Staphylococcus aureus SAOUHSC_02820 – ABC transporter domain-containing protein

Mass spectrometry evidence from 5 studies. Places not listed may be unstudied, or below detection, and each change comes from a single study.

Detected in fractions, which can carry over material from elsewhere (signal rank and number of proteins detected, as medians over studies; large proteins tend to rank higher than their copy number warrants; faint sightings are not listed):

cultured cells, cell surface | #220 of 750 (1 study)

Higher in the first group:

ciprofloxacin-resistant Staphylococcus aureus (strain NCTC 8325 background) | A549 cell infection environment vs TSB medium | 2.4-fold (n=3)
ciprofloxacin-sensitive Staphylococcus aureus (strain NCTC 8325 background) | A549 cell infection environment vs TSB medium | 2.3-fold (n=3)
Staphylococcus aureus USA300 JE2 strains grown in Mueller-Hinton broth | monensin-resistant mutant 1 vs susceptible parent strain | 1.3-fold (n=2)
Staphylococcus aureus USA300 JE2 strains grown in Mueller-Hinton broth | monensin-resistant mutant 2 vs susceptible parent strain | 12-fold (n=2)
Staphylococcus aureus USA300 JE2 strains grown in Mueller-Hinton broth | monensin-resistant mutant 3 vs susceptible parent strain | 2.8-fold (n=2)
Staphylococcus aureus USA300 JE2 strains grown in Mueller-Hinton broth | monensin-resistant mutant 4 vs susceptible parent strain | 9.7-fold (n=2)
Staphylococcus aureus NCTC 8325 cultures in exponential growth phase | 0.39 µM I16 vs DMSO, exponential phase | 1.7-fold (n=3)

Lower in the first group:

Staphylococcus aureus NCTC 8325 cells grown in B medium | sorafenib-resistant isolate (3rd) vs wild type | 2.5-fold (n=4)
Staphylococcus aureus cultures exposed to acidic DMEM | pknB deletion vs wild type | 1.5-fold (n=4)
ciprofloxacin-resistant Staphylococcus aureus (strain NCTC 8325 background) vs ciprofloxacin-sensitive Staphylococcus aureus (strain NCTC 8325 background) | ciprofloxacin-resistant vs ciprofloxacin-sensitive strain, both in TSB medium | 6.5-fold (n=3)